Title: Transmembrane protein 65 (TMEM65), Homo sapiens [Q6PI78] (entries 1 to 232 of 465)

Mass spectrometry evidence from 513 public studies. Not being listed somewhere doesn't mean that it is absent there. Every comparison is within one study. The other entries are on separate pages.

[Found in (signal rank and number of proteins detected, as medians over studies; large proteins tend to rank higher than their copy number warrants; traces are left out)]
olfactory bulb; rank 460 of 3300 (1 study)
temporal cortex; rank 640 of 4800 (2 studies, 620 to 670)
left ventricle myocardium; rank 500 of 2700 (2 studies, 300 to 690)
brainstem; rank 640 of 4000 (1 study)
MFM223 and MDA-MB-231 cells; rank 850 of 6900 (1 study)
interventricular septum; rank 790 of 5400 (1 study)
occipital artery; rank 740 of 4200 (1 study)
KURAMOCHI cells; rank 870 of 5100 (1 study)
left ventricle; rank 900 of 5000 (5 studies, 500 to 1200)
iPSC-derived dopaminergic neurons; rank 1200 of 8800 (1 study)
temporal artery; rank 870 of 4200 (1 study)
stem cell-derived cardiomyocyte aggregates; rank 860 of 4000 (1 study)
right ventricle myocardium; rank 720 of 2600 (1 study)
jejunal enterocytes; rank 1100 of 6200 (1 study)
PEO1 cells; rank 1200 of 6300 (1 study)
Flp-In T-REx 293 cells; rank 1400 of 8300 (1 study)
substantia nigra; rank 1100 of 4800 (3 studies, 830 to 1900)
iPSC-derived midbrain dopaminergic neurons; rank 1300 of 6800 (2 studies, 860 to 1700)
heart; rank 830 of 2800 (5 studies, 420 to 1000)
frontal cortex; rank 980 of 3700 (2 studies, 430 to 1500)
cardiac organoids; rank 1200 of 5200 (2 studies, 830 to 1500)
perirhinal cortex; rank 1200 of 4900 (1 study)
entorhinal cortex; rank 1200 of 4800 (1 study)
differentiated neural progenitor cells; rank 1300 of 5900 (1 study)
HEK293A cells; rank 1100 of 4400 (1 study)
NCI-H660 cells; rank 1700 of 9500 (1 study)
differentiated neurons; rank 1000 of 3200 (1 study)
gingival fibroblasts (Homo sapiens with Human alphaherpesvirus 1); rank 1300 of 5200 (1 study)
iPSC-derived cardioids; rank 1200 of 4600 (1 study)
prefrontal cortex; rank 1300 of 5000 (2 studies, 750 to 1800)
white matter; rank 1500 of 6900 (1 study)
brain; rank 1300 of 4700 (5 studies, 260 to 2000)
cerebral cortex; rank 1400 of 5500 (5 studies, 920 to 2300)
cerebellum; rank 1100 of 3700 (4 studies, 590 to 2100)
D283 Med cells; rank 1900 of 9600 (1 study)
myocardium; rank 1000 of 2800 (1 study)
hippocampal graft (Homo sapiens with Mus musculus); rank 1700 of 7600 (1 study)
TT cells; rank 1800 of 8100 (1 study)
BE(2)-C cells; rank 1700 of 7400 (1 study)
dentate gyrus; rank 1400 of 4900 (1 study)
SK-N-BE(2) cells; rank 1800 of 7600 (1 study)
hepatocyte-like cells; rank 1200 of 3300 (1 study)
motor cortex; rank 1200 of 3000 (1 study)
skeletal muscle; rank 1200 of 3000 (7 studies, 970 to 2700)
soleus muscle; rank 1500 of 4700 (2 studies, 1100 to 1900)
iPSC-derived cardiomyocytes; rank 1500 of 4600 (6 studies, 1000 to 3700)
skin tumor; rank 1800 of 6500 (1 study)
heart left ventricle; rank 1200 of 3100 (5 studies, 680 to 1400)
IMR-90 cells; rank 2000 of 7500 (1 study)
brain organoids (Homo sapiens with Oropouche virus); rank 1700 of 5200 (1 study)
CA1 region of hippocampus; rank 1700 of 5300 (1 study)
glioblastoma; rank 2200 of 8300 (2 studies, 2100 to 2200)
ReN-derived astrocytes; rank 1200 of 2300 (1 study)
leukemic stem/progenitor cells; rank 2200 of 7800 (1 study)
jejunal mucosa; rank 2000 of 6400 (1 study)
cortical organoids; rank 1700 of 4900 (3 studies, 1600 to 2500)
parietal cortex; rank 1500 of 3700 (1 study)
CD4+ CAR-T cells; rank 1800 of 5100 (1 study)
bile duct; rank 1700 of 4600 (1 study)
induced neurons; rank 2000 of 5900 (5 studies, 1800 to 5200)
microglia; rank 2200 of 7200 (1 study)
U2OS cells; rank 2100 of 6700 (11 studies, middle half 1400 to 3000)
endothelial colony forming cells; rank 2400 of 8300 (1 study)
telencephalic organoids; rank 2000 of 5900 (1 study)
occipital cortex; rank 1600 of 3800 (1 study)
iPSC-derived cortical neurons; rank 1800 of 4600 (1 study)
MEL202 R625G-DEG cells; rank 2300 of 7900 (1 study)
right atrial appendage; rank 1700 of 3900 (1 study)
cardiac microtissue; rank 1500 of 3300 (1 study)
hippocampus; rank 1900 of 4800 (3 studies, 1600 to 2100)
craniopharyngioma; rank 1600 of 3600 (1 study)
mammary xenograft tumor (Homo sapiens with Mus musculus); rank 2500 of 8100 (1 study)
HT-29 cells; rank 2700 of 9400 (2 studies, 2500 to 2900)
neurons; rank 2100 of 5800 (1 study)
iPSC-derived neurons; rank 2400 of 7500 (4 studies, 1100 to 4600)
MUTZ-3 cells; rank 1800 of 4200 (1 study)
mobilized peripheral blood CD34+ cells; rank 2500 of 8300 (1 study)
OVCAR-3 cells; rank 2600 of 8700 (2 studies, 2500 to 2700)
induced hepatocytes; rank 2200 of 5900 (1 study)
thoracic aorta; rank 2300 of 6800 (1 study)
prostate cancer organoids; rank 2400 of 7100 (1 study)
LPS141 cells; rank 2300 of 6600 (1 study)
pancreas; rank 2100 of 5500 (2 studies, 1800 to 2500)
A1847 cells; rank 1900 of 4400 (1 study)
iPSC-derived microglia; rank 2000 of 5000 (2 studies, 1600 to 2500)
liver; rank 2200 of 5800 (4 studies, 1500 to 4700)
SK-BR-3 cells; rank 2200 of 5600 (3 studies, 1500 to 2600)
OV231 cells; rank 2500 of 7200 (1 study)
muscle-tendon tissue; rank 1600 of 3000 (1 study)
MNT-1 cells; rank 2200 of 5800 (2 studies, 720 to 3800)
premotor cortex; rank 1800 of 3700 (1 study)
temporal lobe; rank 1800 of 3800 (1 study)
hepatic stellate cells; rank 2400 of 6400 (1 study)
PSN1 cells; rank 2900 of 8900 (1 study)
kidney; rank 2100 of 4800 (2 studies, 2000 to 2200)
JHOC-5 cells; rank 2600 of 6900 (2 studies, 2100 to 3100)
A673 cells; rank 2500 of 6300 (1 study)
umbilical vein endothelial cells; rank 2400 of 5600 (2 studies, 1900 to 2900)
sperm; rank 2600 of 6800 (2 studies)
liver metastasis; rank 2700 of 7000 (1 study)
left atrial appendage; rank 1500 of 2200 (1 study)
left atrium; rank 2300 of 5300 (1 study)
lung adenocarcinoma cells; rank 2700 of 7100 (2 studies, 2200 to 3200)
T-REx-293 cells; rank 2700 of 7100 (2 studies, 2300 to 3100)
CD4+ T cells; rank 2800 of 7700 (2 studies, 1700 to 3900)
HEK293 Flp-In cells; rank 3000 of 8400 (1 study)
synovial membrane; rank 2700 of 7000 (1 study)
lung endothelial cells; rank 3000 of 8500 (1 study)
double-positive cells; rank 2500 of 5800 (1 study)
HFF-1 cells; rank 2700 of 6500 (2 studies, 2600 to 2800)
iPSC-derived astrocytes; rank 2700 of 6800 (3 studies, 1400 to 4200)
HEK293 cells; rank 2800 of 7100 (31 studies, middle half 2200 to 3400)
EA.hy926 cells; rank 3000 of 7900 (2 studies, 1600 to 4300)
CD8+ CAR-T cells; rank 2700 of 6400 (1 study)
cerebral organoids; rank 2600 of 6100 (6 studies, 1800 to 4800)
ERα-CALUX cells; rank 2300 of 4700 (1 study)
HFE145 cells; rank 1700 of 2400 (1 study)
skin fibroblasts; rank 2400 of 5000 (2 studies, 2200 to 2700)
hepatic progenitor cells; rank 2000 of 3400 (1 study)
Purkinje cells; rank 2000 of 3400 (1 study)
pancreatic islets; rank 2600 of 5800 (2 studies, 2500 to 2700)
liver sinusoidal endothelial cells; rank 2800 of 6800 (1 study)
HCCLM3 cells; rank 2600 of 5800 (1 study)
iPSC-derived neuronal cells; rank 3000 of 7600 (1 study)
proximal tubular epithelial cells; rank 2800 of 6400 (1 study)
AML cells; rank 2600 of 5700 (2 studies, 2400 to 2800)
SaOS-2 cells; rank 2900 of 7000 (1 study)
OMM2.3 cells; rank 2000 of 3300 (1 study)
T cells; rank 2500 of 5300 (2 studies, 1900 to 3200)
aortic endothelial cells; rank 2800 of 6100 (2 studies, 2000 to 3500)
midbrain organoids; rank 2800 of 6300 (1 study)
pheochromocytoma cells; rank 2100 of 3600 (1 study)
N/TERT-1 keratinocytes; rank 3000 of 6900 (1 study)
right atrium; rank 2600 of 5200 (2 studies, 2500 to 2700)
neural stem cells; rank 3300 of 8400 (2 studies, 2000 to 4600)
cytotrophoblast progenitor cells; rank 2000 of 2900 (1 study)
skin; rank 2600 of 5100 (2 studies, 2500 to 2800)
JJN-3 cells; rank 3400 of 8400 (1 study)
breast tumor; rank 3000 of 6700 (1 study)
liver endothelial cells; rank 3400 of 8400 (1 study)
Hs 578T cells; rank 2800 of 5800 (1 study)
HEK293T cells (Homo sapiens with Severe acute respiratory syndrome coronavirus 2); rank 2700 of 5200 (1 study)
Huh7 cells; rank 3200 of 7400 (9 studies, middle half 3000 to 4700)
22Rv1 cells; rank 3000 of 6300 (4 studies, 2500 to 3400)
PeTa cells; rank 2200 of 3700 (1 study)
KMS-34 cells; rank 2500 of 4700 (1 study)
pluripotent stem cell-derived neurons; rank 2400 of 4100 (1 study)
cardiac endothelial cells; rank 3500 of 8400 (1 study)
exocrine pancreas; rank 2900 of 5800 (2 studies, 2000 to 3800)
SK-OV-3 cells; rank 2600 of 4900 (2 studies, 2200 to 3100)
Huh7 cells (Homo sapiens with SARS coronavirus); rank 3100 of 6500 (1 study)
LGG275 astrocytoma cells; rank 2800 of 5300 (1 study)
GP2d cells; rank 3100 of 6700 (1 study)
lung tumor; rank 3100 of 6600 (3 studies, 1900 to 3900)
RD cells; rank 3400 of 7700 (2 studies, 3200 to 3600)
adrenal gland; rank 3200 of 6900 (2 studies, 2800 to 3600)
cultured adipocytes; rank 3000 of 6000 (1 study)
blood outgrowth endothelial cells; rank 3500 of 8300 (1 study)
placenta barrier model; rank 3300 of 7000 (1 study)
OCI-AML3 cells; rank 2600 of 4300 (1 study)
MCF-7 cells; rank 3200 of 6900 (14 studies, middle half 2600 to 3800)
HEK293T cells; rank 3200 of 6700 (22 studies, middle half 2600 to 3700)
pancreatic tumor; rank 3400 of 7600 (1 study)
skin organoid epidermis; rank 3300 of 7100 (1 study)
brain endothelial cells; rank 3600 of 8500 (1 study)
MCF10A cells; rank 3400 of 7300 (4 studies, 2500 to 4000)
U-87 MG cells; rank 3500 of 7900 (2 studies, 3100 to 4000)
A549 cells; rank 3400 of 7100 (14 studies, middle half 2300 to 3800)
QBI-293 cells; rank 3300 of 7000 (1 study)
pancreatic duct-like organoids; rank 2600 of 4200 (1 study)
HUVEC; rank 3700 of 8500 (3 studies, 1600 to 4200)
thyroid gland; rank 2500 of 4000 (1 study)
MDA-MB-231 cells; rank 3200 of 6400 (10 studies, middle half 3000 to 3700)
OVCAR-8 cells; rank 3200 of 6300 (2 studies)
pancreatic cancer cells; rank 3400 of 7000 (2 studies, 2700 to 4200)
astrocytes (Homo sapiens with Human immunodeficiency virus 1 with Severe acute respiratory syndrome coronavirus 2); rank 3100 of 5600 (1 study)
iPSC-derived cardiac cells; rank 3500 of 6800 (1 study)
MRC-5 cells (Homo sapiens with Simian adenovirus Y25 with Severe acute respiratory syndrome coronavirus 2); rank 3200 of 5900 (1 study)
renal proximal tubular epithelial cells; rank 3600 of 7500 (1 study)
KGN cells; rank 2800 of 4600 (2 studies, 2600 to 3100)
kidney endothelial cells; rank 3900 of 8500 (1 study)
brain microvascular endothelial cells; rank 3000 of 4900 (3 studies, 2800 to 3800)
high-grade glioma; rank 2900 of 4600 (1 study)
SU.86.86 cells; rank 3800 of 7900 (1 study)
ovarian tumor; rank 3900 of 8100 (2 studies, 3600 to 4100)
astrocytes; rank 3200 of 5600 (1 study)
renal proximal tubular epithelial cells (Homo sapiens with BK polyomavirus); rank 3700 of 7500 (1 study)
A549-ACE2 cells (Homo sapiens with Severe acute respiratory syndrome-related coronavirus); rank 3300 of 5700 (1 study)
intestinal organoid monolayers (Homo sapiens with microbial community); rank 3400 of 6300 (1 study)
blood platelets; rank 2800 of 4100 (1 study)
carotid atherosclerotic plaque; rank 2900 of 4400 (1 study)
astrocytes (Homo sapiens with Severe acute respiratory syndrome coronavirus 2); rank 3200 of 5600 (1 study)
MRC-5 cells; rank 3300 of 5900 (1 study)
Calu-3 cells; rank 3800 of 7400 (2 studies, 3700 to 3900)
prostate cancer cells; rank 4300 of 9600 (1 study)
Jurkat cells; rank 3600 of 6800 (5 studies, 2400 to 4400)
VCaP cells; rank 3500 of 6300 (2 studies, 2200 to 4800)
gastric cancer cell lines; rank 3800 of 7500 (1 study)
anterior lens capsule; rank 3300 of 5500 (1 study)
A431 cells; rank 2900 of 4400 (1 study)
H441 cells; rank 3900 of 7700 (2 studies, 2500 to 5400)
melanoma; rank 3800 of 7300 (1 study)
PNT1A cells; rank 3300 of 5300 (1 study)
Merkel cell carcinoma xenograft tumor (Homo sapiens with Mus musculus); rank 4700 of 11000 (1 study)
A549-ACE2 cells (Homo sapiens with Severe acute respiratory syndrome coronavirus 2); rank 3500 of 6000 (2 studies, 3300 to 3700)
293T cells; rank 3900 of 7600 (1 study)
HMC3 cells; rank 4100 of 8100 (2 studies, 3900 to 4200)
monocyte-derived macrophages; rank 3600 of 6300 (2 studies, 2800 to 4400)
A549 cells (Homo sapiens with Influenza A virus); rank 4200 of 8600 (3 studies, 3900 to 4500)
A549-ACE2 cells; rank 3500 of 6000 (2 studies, 3300 to 3800)
neural progenitor cells; rank 3900 of 7300 (3 studies, 2500 to 5100)
exocrine pancreas parenchyma; rank 3500 of 5900 (1 study)
293T cells (Homo sapiens with Severe acute respiratory syndrome coronavirus 2); rank 4000 of 7600 (1 study)
MDA-MB-468 cells; rank 4300 of 8800 (2 studies, 3100 to 5600)
jejunal enteroids; rank 3800 of 6700 (1 study)
KCNR cells; rank 4300 of 8700 (1 study)
A549 cells (Homo sapiens with Simian adenovirus Y25 with Severe acute respiratory syndrome coronavirus 2); rank 3700 of 6400 (1 study)
BT-20 cells; rank 3600 of 6000 (2 studies, 2600 to 4600)
dermal microvascular endothelial cells; rank 3800 of 6700 (2 studies, 3100 to 4600)
myotubes; rank 3300 of 4800 (1 study)
coronary artery endothelial cells; rank 3300 of 4800 (1 study)
PC-3 cells; rank 3900 of 6900 (7 studies, 1700 to 5400)
fibroblasts; rank 4100 of 7300 (3 studies, 2700 to 5000)
synovial fibroblasts; rank 3700 of 6000 (1 study)
KM12SM cells; rank 3900 of 6700 (1 study)
iPSC-derived midbrain progenitor cells; rank 3900 of 6700 (1 study)
lung; rank 3700 of 5800 (3 studies, 3000 to 4700)
DU145 cells; rank 3700 of 6000 (1 study)
OECM-1 cells; rank 3900 of 6700 (1 study)
Calu-3 cells (Homo sapiens with Severe acute respiratory syndrome coronavirus 2); rank 4100 of 7400 (3 studies, 3800 to 4900)
blastocyst; rank 3700 of 5800 (1 study)
Ishikawa cells; rank 3600 of 5400 (2 studies, 2600 to 4500)